GPX1, Glutathione peroxidase, Gallus gallus

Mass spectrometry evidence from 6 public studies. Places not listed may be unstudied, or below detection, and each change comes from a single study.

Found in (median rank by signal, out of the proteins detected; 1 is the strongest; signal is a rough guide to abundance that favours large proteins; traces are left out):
- midbrain | no. 370 of 5800 (1 study)
- blood plasma | no. 220 of 660 (1 study)
- liver | no. 730 of 5300 (1 study)
- brain | no. 1400 of 6300 (1 study)
- chondrogenic micromass culture | no. 2100 of 5900 (1 study)
- bursa of Fabricius (Gallus gallus with Reticuloendotheliosis virus) | no. 2400 of 5600 (1 study)